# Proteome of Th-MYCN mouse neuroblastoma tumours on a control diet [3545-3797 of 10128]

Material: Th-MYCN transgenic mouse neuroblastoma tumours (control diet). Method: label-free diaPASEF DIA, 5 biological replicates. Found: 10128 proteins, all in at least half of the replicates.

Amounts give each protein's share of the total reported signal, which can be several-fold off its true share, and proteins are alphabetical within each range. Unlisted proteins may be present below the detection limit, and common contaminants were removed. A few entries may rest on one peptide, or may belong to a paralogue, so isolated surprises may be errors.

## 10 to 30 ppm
Activator of basal transcription 1 (Abt1) [Q9QYL7]; Acetyl-coenzyme A synthetase, cytoplasmic (Acss2) [Q9QXG4]; Adenylosuccinate synthetase isozyme 1 (Adss1) [P28650]; Agrin (Agrn) [M0QWP1]; AHNAK nucleoprotein 2 (Ahnak2) [A0A7N9VR94]; Akr1c20 protein (Akr1c20) [Q8VC77]; Proline-rich AKT1 substrate 1 (Akt1s1) [Q9D1F4]; Delta-1-pyrroline-5-carboxylate dehydrogenase, mitochondrial (Aldh4a1) [Q8CHT0]; Dolichyl-phosphate beta-glucosyltransferase (Alg5) [Q9DB25]; Arachidonate 5-lipoxygenase-activating protein (Alox5ap) [P30355]; Ankyrin repeat and SAM domain-containing protein 1A (Anks1a) [P59672]; Apolipoprotein B-100 (Apob) [E9Q414]; Apolipoprotein M (Apom) [Q9Z1R3]; Arginase-1 (Arg1) [Q61176]; ADP-ribosylation factor-like protein 6-interacting protein 1 (Arl6ip1) [Q9JKW0]; Ubiquitin-like protein ATG12 (Atg12) [Q9CQY1]; Autophagy-related protein 2 homolog B (Atg2b) [Q80XK6]; Atos homolog protein A (Atosa) [Q69ZK7]; Aurora kinase B (Aurkb) [O70126]; BAG family molecular chaperone regulator 1 (Bag1) [Q60739]; Biorientation of chromosomes in cell division protein 1-like 1 (Bod1l) [E9Q6J5]; 3'(2'),5'-bisphosphate nucleotidase 1 (Bpnt1) [A0A1B0GRV0]; Mitotic checkpoint serine/threonine-protein kinase BUB1 beta (Bub1b) [Q9Z1S0].
Complement C1q subcomponent subunit A (C1qa) [P98086]; Complement C1q subcomponent subunit C (C1qc) [Q02105]; C4b-binding protein (C4bpa) [P08607]; Calcium/calmodulin-dependent protein kinase type II subunit delta (Camk2d) [Q6PHZ2]; Ubiquitin-conjugating enzyme E2 R1 (Cdc34) [Q8CFI2]; Cyclin-dependent kinase 2-associated protein 1 (Cdk2ap1) [O35207]; Acylcarnitine hydrolase (Ces2c) [Q91WG0]; Putative lipid scramblase CLPTM1 (Clptm1) [Q8VBZ3]; Citramalyl-CoA lyase, mitochondrial (Clybl) [Q8R4N0]; CCR4-NOT transcription complex subunit 3 (Cnot3) [Q8K0V4]; Coilin (Coil) [Q5SU73]; NADPH-dependent 3-demethoxyubiquinone 3-hydroxylase, mitochondrial (Coq7) [P97478]; Cytochrome c oxidase subunit 7A1, mitochondrial (Cox7a1) [P56392]; CUE domain-containing protein 2 (Cuedc2) [Q9CXX9]; NADH-cytochrome b5 reductase 1 (Cyb5r1) [Q9DB73]; Disabled homolog 2 (Dab2) [P98078]; ATP-dependent DNA helicase DDX31 (Ddx31) [Q6NZQ2]; Delta(24)-sterol reductase (Dhcr24) [Q8VCH6]; Protein diaphanous homolog 1 (Diaph1) [E9PV41]; Dynein axonemal assembly factor 10 (Dnaaf10) [Q8BGF3]; DnaJ homolog subfamily C member 12 (Dnajc12) [Q9R022]; DNL-type zinc finger protein (Dnlz) [Q9D113]; Dipeptidyl peptidase 9 (Dpp9) [Q8BVG4].
D-aminoacyl-tRNA deacylase 1 (Dtd1) [Q9DD18]; Dual specificity protein phosphatase 3 (Dusp3) [Q9D7X3]; Dual specificity tyrosine-phosphorylation-regulated kinase 1A (Dyrk1a) [Q61214]; Ethylmalonyl-CoA decarboxylase (Echdc1) [Q9D9V3]; Enhancer of mRNA-decapping protein 3 (Edc3) [Q8K2D3]; Ephrin-B3 (Efnb3) [O35393]; Elongator complex protein 5 (Elp5) [Q99L85]; Ectonucleoside triphosphate diphosphohydrolase 1 (Entpd1) [P55772]; EPM2A-interacting protein 1 (Epm2aip1) [Q8VEH5]; DNA excision repair protein ERCC-6-like (Ercc6l) [Q8BHK9]; Protein FAM136A (Fam136a) [Q9CR98]; Protein FAM32A (Fam32a) [Q9CR80]; NADPH:adrenodoxin oxidoreductase, mitochondrial (Fdxr) [Q61578]; FK506-binding protein 15 (Fkbp15) [Q6P9Q6]; FAD synthase (Flad1) [Q8R123]; Formin-binding protein 4 (Fnbp4) [Q6ZQ03]; Protein farnesyltransferase subunit beta (Fntb) [Q8K2I1]; Focadhesin (Focad) [A2AKG8]; FXYD domain-containing ion transport regulator 6 (Fxyd6) [Q9D164]; FYVE and coiled-coil domain-containing protein 1 (Fyco1) [Q8VDC1]; GATA zinc finger domain containing 2A (Gatad2a) [A0A1I7Q4G8]; 1,4-alpha-glucan-branching enzyme (Gbe1) [Q9D6Y9]; Growth hormone-inducible transmembrane protein (Ghitm) [Q91VC9].
Mannose-1-phosphate guanylyltransferase regulatory subunit alpha (Gmppa) [Q922H4]; Guanine nucleotide-binding protein G(I)/G(S)/G(O) subunit gamma-11 (Gng11) [P61953]; Nucleolar GTP-binding protein 2 (Gnl2) [Q99LH1]; Golgi phosphoprotein 3 (Golph3) [Q9CRA5]; Glypican-3 (Gpc3) [Q8CFZ4]; Glutathione S-transferase A3 (Gsta3) [P30115]; General transcription factor 3C polypeptide 5 (Gtf3c5) [Q8R2T8]; 5'-deoxynucleotidase HDDC2 (Hddc2) [Q3SXD3]; Haloacid dehalogenase-like hydrolase domain-containing protein 3 (Hdhd3) [Q9CYW4]; Haloacid dehalogenase-like hydrolase domain-containing 5 (Hdhd5) [Q91WM2]; Huntingtin-interacting protein 1-related protein (Hip1r) [Q9JKY5]; 4-hydroxyphenylpyruvate dioxygenase-like protein (Hpdl) [Q8K248]; Heat shock 70 kDa protein 1B (Hspa1b) [P17879]; Inhibitor of Bruton tyrosine kinase (Ibtk) [Q6ZPR6]; Interferon-related developmental regulator 2 (Ifrd2) [Q9D8U0]; Scaffold protein ILK (Ilk) [O55222]; Insulin receptor (Insr) [P15208]; Integrin alpha-1 (Itga1) [Q3V3R4]; Kelch-like ECH-associated protein 1 (Keap1) [Q9Z2X8]; Kinesin heavy chain isoform 5A (Kif5a) [P33175]; Importin subunit alpha-7 (Kpna6) [O35345]; Keratin, type I cytoskeletal 18 (Krt18) [P05784]; Lysocardiolipin acyltransferase 1 (Lclat1) [Q3UN02].
Leucine-rich repeat and calponin homology domain-containing protein 1 (Lrch1) [P62046]; Leucine-rich repeat and WD repeat-containing protein 1 (LRWD1) [Q8BUI3]; Mitotic spindle assembly checkpoint protein MAD1 (Mad1l1) [Q9WTX8]; Dolichyl-diphosphooligosaccharide--protein glycosyltransferase subunit MAGT1 (Magt1) [Q9CQY5]; Mitogen-activated protein kinase 9 (Mapk9) [Q9WTU6]; Mediator of RNA polymerase II transcription subunit 4 (Med4) [Q9CQA5]; Major facilitator superfamily domain-containing protein 10 (Mfsd10) [Q9D2V8]; Monoglyceride lipase (Mgll) [O35678]; MIA SH3 domain ER export factor 2 (Mia2) [H3BKH2]; MICOS complex subunit MIC13 (Micos13) [Q8R404]; Multiple inositol polyphosphate phosphatase 1 (Minpp1) [Q9Z2L6]; Protein MIX23 (Mix23) [Q8R3Q6]; Multiple myeloma tumor-associated protein 2 homolog (Mmtag2) [Q99LX5]; Mannose-6-phosphate isomerase (Mpi) [Q924M7]; Membrane associated guanylate kinase-like protein (Mpp3) [Q6XE40]; MORF4 family-associated protein 1 (Mrfap1) [Q9CQL7]; Large ribosomal subunit protein bL34m (Mrpl34) [Q99N91]; Large ribosomal subunit protein uL29m (Mrpl47) [Q8K2Y7]; Mitochondrial peptide methionine sulfoxide reductase (Msra) [Q9D6Y7]; Microtubule cross-linking factor 1 (Mtcl1) [Q3UHU5]; Microtubule cross-linking factor 3 (Mtcl3) [Q6NZL0]; Mitochondrial fission process protein 1 (Mtfp1) [Q9CRB8]; Myotubularin-related protein 9 (Mtmr9) [Q9Z2D0].
NADH-ubiquinone oxidoreductase chain 5 (Mtnd5) [P03921]; Major urinary protein 1 (Mup1) [P11588]; Major vault protein (Mvp) [E9Q3X0]; Myosin-14 (Myh14) [Q6URW6]; Unconventional myosin-Ie (Myo1e) [E9Q634]; Myosin IF (Myo1f) [Q8CG29]; Nucleus accumbens-associated protein 1 (Nacc1) [Q7TSZ8]; NADH dehydrogenase [ubiquinone] 1 alpha subcomplex assembly factor 3 (Ndufaf3) [Q9JKL4]; Serine/threonine-protein kinase Nek9 (Nek9) [Q8K1R7]; Protein Niban 2 (Niban2) [Q8R1F1]; NF-kappa-B-activating protein (Nkap) [Q9D0F4]; Ribosyldihydronicotinamide dehydrogenase [quinone] (Nqo2) [Q9JI75]; Non-structural maintenance of chromosomes element 3 homolog (Nsmce3) [Q9CPR8]; Bis(5'-nucleosyl)-tetraphosphatase [asymmetrical] (Nudt2) [P56380]; ADP-ribose pyrophosphatase, mitochondrial (Nudt9) [Q8BVU5]; Esterase OVCA2 (Ovca2) [Q9D7E3]; Ig heavy chain V regions TEPC 15/S107/HPCM1/HPCM2/HPCM3 (P01787); Phenylalanine-4-hydroxylase (Pah) [P16331]; Poly(A)-specific ribonuclease PARN (Parn) [Q8VDG3]; PAX3- and PAX7-binding protein 1 (Paxbp1) [P58501]; Poly(rC)-binding protein 4 (Pcbp4) [P57724]; Peroxisomal trans-2-enoyl-CoA reductase (Pecr) [Q99MZ7]; Polyhomeotic-like protein 2 (Phc2) [Q9QWH1].
Lysine-specific demethylase PHF2 (Phf2) [Q9WTU0]; PHD finger protein 3 (Phf3) [B2RQG2]; Phosphoinositide 3-kinase regulatory subunit 4 (Pik3r4) [Q8VD65]; 1-phosphatidylinositol 4,5-bisphosphate phosphodiesterase gamma-1 (Plcg1) [Q62077]; Pleckstrin homology domain containing, family A member 5 (Plekha5) [E9Q6H8]; Perilipin-3 (Plin3) [Q9DBG5]; Phospholipid transfer protein (Pltp) [P55065]; Plexin-D1 (Plxnd1) [Q3UH93]; Bifunctional polynucleotide phosphatase/kinase (Pnkp) [G5E8N7]; PNMA family member 8B (Pnma8b) [G3X9N3]; DNA polymerase alpha subunit B (Pola2) [P33611]; DNA-directed RNA polymerase I subunit RPA43 (Polr1f) [Q78WZ7]; DNA-directed RNA polymerase II subunit RPB11 (Polr2j) [O08740]; POU domain, class 3, transcription factor 3 (Pou3f3) [P31361]; Inositol hexakisphosphate and diphosphoinositol-pentakisphosphate kinase 2 (Ppip5k2) [Q6ZQB6]; Protein phosphatase 1F (Ppm1f) [Q8CGA0]; Apoptosis-stimulating of p53 protein 1 (Ppp1r13b) [Q62415]; Serine/threonine-protein phosphatase 2A 56 kDa regulatory subunit alpha isoform (Ppp2r5a) [Q6PD03]; Protein kinase C beta type (Prkcb) [P68404]; Proline-rich coiled-coil 2B (Prrc2b) [F8WHT3]; Tyrosine-protein phosphatase non-receptor type 12 (Ptpn12) [P35831]; Receptor-type tyrosine-protein phosphatase S (Ptprs) [B0V2N1]; Transcriptional regulator protein Pur-beta (Purb) [O35295].
Uncharacterized protein C11orf98 homolog (Q9D937); Ras-related protein Rab-22A (Rab22a) [P35285]; Ras-related protein Rab-8A (Rab8a) [P55258]; Ras-related protein Ral-B (Ralb) [Q9JIW9]; RNA guanine-N7 methyltransferase activating subunit (Ramac) [Q9CQY2]; Ras GTPase-activating protein 1 (Rasa1) [E9PYG6]; RNA-binding protein 27 (Rbm27) [Q5SFM8]; Replication factor C subunit 1 (Rfc1) [A0A0N5E9G7]; Rho-related GTP-binding protein RhoB (Rhob) [P62746]; Serine/threonine-protein kinase RIO1 (Riok1) [Q922Q2]; Serine/threonine-protein kinase RIO2 (Riok2) [Q9CQS5]; E3 ubiquitin-protein ligase RNF114 (Rnf114) [Q9ET26]; mRNA-capping enzyme (Rngtt) [O55236]; RNA polymerase II-associated protein 1 (Rpap1) [Q80TE0]; Ribosome production factor 1 (Rpf1) [Q7TND5]; Ribonuclease P protein subunit p25-like protein (Rpp25l) [Q99JH1]; Ribosomal RNA-processing protein 7 homolog A (Rrp7a) [Q9D1C9]; RUN domain-containing protein 3A (Rundc3a) [O08576]; Splicing factor, arginine/serine-rich 19 (Scaf1) [Q5U4C3]; Sec1 family domain-containing protein 2 (Scfd2) [Q8BTY8]; Protein SCO2 homolog, mitochondrial (Sco2) [Q8VCL2]; Secernin-3 (Scrn3) [Q3TMH2]; Stromal cell-derived factor 2-like protein 1 (Sdf2l1) [Q9ESP1].
SEC14-like protein 2 (Sec14l2) [Q99J08]; Protein sel-1 homolog 1 (Sel1l) [Q9Z2G6]; Selenoprotein K (Selenok) [Q9JLJ1]; O-phosphoseryl-tRNA(Sec) selenium transferase (Sepsecs) [Q6P6M7]; Serine protease inhibitor A3M (Serpina3m) [Q03734]; Histone-lysine N-methyltransferase SETDB1 (Setdb1) [O88974]; Homeobox protein SIX5 (Six5) [P70178]; Synaptic vesicular amine transporter (Slc18a2) [Q8BRU6]; Peroxisomal membrane protein PMP34 (Slc25a17) [O70579]; Mitochondrial adenyl nucleotide antiporter SLC25A24 (Slc25a24) [Q8BMD8]; Long-chain fatty acid transport protein 4 (Slc27a4) [Q91VE0]; Choline transporter-like protein 2 (Slc44a2) [Q8BY89]; Mothers against decapentaplegic homolog 2 (Smad2) [Q62432]; Small integral membrane protein 20 (Smim20) [D3Z7Q2]; Beta-2-syntrophin (Sntb2) [Q61235]; Sorting nexin-9 (Snx9) [Q91VH2]; Sortilin (Sort1) [Q6PHU5]; S1 RNA-binding domain-containing protein 1 (Srbd1) [F8WGW3]; Proto-oncogene tyrosine-protein kinase Src (Src) [P05480]; SLIT-ROBO Rho GTPase-activating protein 2 (Srgap2) [Q91Z67]; Stromal interaction molecule 1 (Stim1) [P70302]; Serine/threonine-protein kinase 38 (Stk38) [Q91VJ4]; Syntaxin-16 (Stx16) [Q8BVI5].
Surfeit locus protein 2 (Surf2) [P09926]; TGF-beta-activated kinase 1 and MAP3K7-binding protein 1 (Tab1) [Q8CF89]; Transforming acidic coiled-coil-containing protein 3 (Tacc3) [Q9JJ11]; Translational activator of cytochrome c oxidase 1 (Taco1) [Q8K0Z7]; Threonine--tRNA ligase, mitochondrial (Tars2) [Q3UQ84]; T-complex protein 11-like protein 2 (Tcp11l2) [Q8K1H7]; Mitochondrial import inner membrane translocase subunit Tim17-B (Timm17b) [Q9Z0V7]; Mitochondrial import inner membrane translocase subunit Tim21 (Timm21) [Q8CCM6]; Complex I assembly factor TIMMDC1, mitochondrial (Timmdc1) [Q8BUY5]; Transmembrane protein 214 (Tmem214) [Q8BM55]; Dolichyl-diphosphooligosaccharide--protein glycosyltransferase subunit TMEM258 (Tmem258) [P61166]; Cell cycle control protein 50A (Tmem30a) [Q8VEK0]; Trimeric intracellular cation channel type A (Tmem38a) [Q3TMP8]; Tensin-1 (Tns1) [E9Q0S6]; DNA topoisomerase 3-beta-1 (Top3b) [Q9Z321]; Torsin-1B (Tor1b) [Q9ER41]; Thiopurine S-methyltransferase (Tpmt) [O55060]; Trafficking protein particle complex 8 (Trappc8) [A0A286YCX6]; Transcription intermediary factor 1-alpha (Trim24) [Q64127]; E3 ubiquitin/ISG15 ligase TRIM25 (Trim25) [Q61510]; Elongation factor Ts, mitochondrial (Tsfm) [Q9CZR8]; U5 small nuclear ribonucleoprotein TSSC4 (Tssc4) [Q9JHE7]; Ubiquitin-conjugating enzyme E2 B (Ube2b) [P63147].
E3 ubiquitin-protein ligase UBR2 (Ubr2) [Q6WKZ8]; Ufm1-specific protease 2 (Ufsp2) [Q99K23]; UDP-glucuronosyltransferase (Ugt2b5) [Q8K169]; Regulator of nonsense transcripts 2 (Upf2) [A2AT37]; Ubiquinol-cytochrome c reductase complex assembly factor 2 (Uqcc2) [Q9CQY6]; URB2 ribosome biogenesis 2 homolog (S. cerevisiae) (Urb2) [E9Q7L1]; Ubiquitin carboxyl-terminal hydrolase 8 (Usp8) [Q80U87]; Protein UXT (Uxt) [Q9WTZ0]; Vesicle-associated membrane protein 7 (Vamp7) [P70280]; Vascular endothelial zinc finger 1 (Vezf1) [Q5SXC4]; Vitamin K epoxide reductase complex subunit 1-like protein 1 (Vkorc1l1) [Q6TEK5]; Vacuolar protein sorting-associated protein 18 homolog (Vps18) [Q8R307]; Vam6/Vps39-like protein (Vps39) [Q8R5L3]; Vacuolar protein sorting-associated protein 51 homolog (Vps51) [Q3UVL4]; Wings apart-like protein homolog (Wapl) [Q65Z40]; Exportin-4 (Xpo4) [Q9ESJ0]; Exportin-6 (Xpo6) [Q924Z6]; Protein YIPF3 (Yipf3) [Q3UDR8]; Probable splicing factor YJU2B (Yju2b) [Q9D516]; Threonylcarbamoyl-AMP synthase (Yrdc) [Q3U5F4]; Zinc finger C2HC domain-containing protein 1A (Zc2hc1a) [Q8BJH1]; Zinc finger, DBF-type containing 2 (Zdbf2) [A0A6I8MWW6]; Zinc finger MYM-type protein 2 (Zmym2) [Q9CU65].